Title: uggt1, UDP-glucose:glycoprotein glucosyltransferase 1 isoform X3 in Xenopus tropicalis [A0A8J0QRZ4]

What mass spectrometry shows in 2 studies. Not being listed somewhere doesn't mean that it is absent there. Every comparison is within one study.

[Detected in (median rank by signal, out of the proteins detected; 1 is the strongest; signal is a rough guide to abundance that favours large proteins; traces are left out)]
back skin — no. 750 of 2100 (1 study)
toe tip with claw — no. 850 of 2100 (1 study)
toe tip — no. 1100 of 2300 (1 study)
embryo — no. 1200 of 1900 (1 study)

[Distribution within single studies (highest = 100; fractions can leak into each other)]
back skin 100, toe tip with claw 80, toe tip 47

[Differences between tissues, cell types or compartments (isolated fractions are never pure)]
Xenopus tropicalis | clawless outer toe tips vs back skin | 2.1× lower (n=3)